## Macaca fascicularis DYNC1LI2 (Cytoplasmic dynein 1 light intermediate chain 2)

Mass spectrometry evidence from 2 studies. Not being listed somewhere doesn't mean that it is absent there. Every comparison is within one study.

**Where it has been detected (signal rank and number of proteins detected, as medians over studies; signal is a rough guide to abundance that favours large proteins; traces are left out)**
- cerebral cortex [#430 of 5300 (1 study)]
- spinal cord [#530 of 5200 (1 study)]

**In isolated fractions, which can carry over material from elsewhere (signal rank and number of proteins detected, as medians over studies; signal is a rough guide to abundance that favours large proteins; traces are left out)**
- cerebral cortex, synaptosomes [#520 of 7900 (1 study)]